Title: Dipeptidase (PP_0308) in Pseudomonas putida

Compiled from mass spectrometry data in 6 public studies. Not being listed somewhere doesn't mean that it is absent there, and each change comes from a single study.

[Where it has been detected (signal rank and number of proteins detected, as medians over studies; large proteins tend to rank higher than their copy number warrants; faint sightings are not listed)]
cultured cells | #1400 of 2600 (5 studies, 490 to 1800)

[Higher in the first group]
2 g/L isoprenol vs glucose, in Pseudomonas putida KT2440 wild-type cells carrying plasmid pTE518: 3.2x (n=2)

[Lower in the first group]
0.5 uM PQQ vs DMSO, start-phase culture, in Pseudomonas putida KT2440 cells: 1.8x (n=4)
50 uM PQQ vs DMSO, start-phase culture, in Pseudomonas putida KT2440 cells: 2.3x (n=4)